# CELE_Y42H9AR.1 – PDZ GRASP-type domain-containing protein in Caenorhabditis elegans

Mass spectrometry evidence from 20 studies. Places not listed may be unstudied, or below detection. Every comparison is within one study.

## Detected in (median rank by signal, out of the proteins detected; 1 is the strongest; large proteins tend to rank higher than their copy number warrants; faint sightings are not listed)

• whole body: no. 1000 of 5100 (4 studies, 910 to 1800)
• dauer larva: no. 1100 of 3100 (1 study)
• whole animal: no. 1500 of 5000 (3 studies, 1200 to 1700)
• larva: no. 1300 of 3300 (1 study)
• whole organism: no. 1600 of 4500 (5 studies, 790 to 2400)
• embryo: no. 1300 of 1900 (1 study)
• intestine: no. 1400 of 2100 (1 study)
• adult worm: no. 1400 of 2100 (1 study)
• gonad: no. 1600 of 2700 (1 study)
• young adult: no. 2300 of 5200 (2 studies, 2200 to 2400)

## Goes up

• polysome fraction of Caenorhabditis elegans | GCN1 mutant vs wild type, young | 1.9x (n=3)
• whole adult C. elegans worms | day 5 vs day 1 of adulthood, wild type | 1.7x (n=4)

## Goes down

• soluble fraction of lysate from non-synchronized hsp-17 deletion Caenorhabditis elegans heated at 37 °C | added Hsp17 vs no added chaperone | 2.4x (n=4)
• insoluble fraction of lysate from non-synchronized hsp-17 deletion Caenorhabditis elegans heated at 37 °C | added Sip1 vs no added chaperone | 3.9x (n=4)

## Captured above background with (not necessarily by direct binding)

• GFP-Trap pull-downs from Caenorhabditis elegans | GCN-1 pull-down vs N2 control | quantified only in GCN-1 IP (n=3)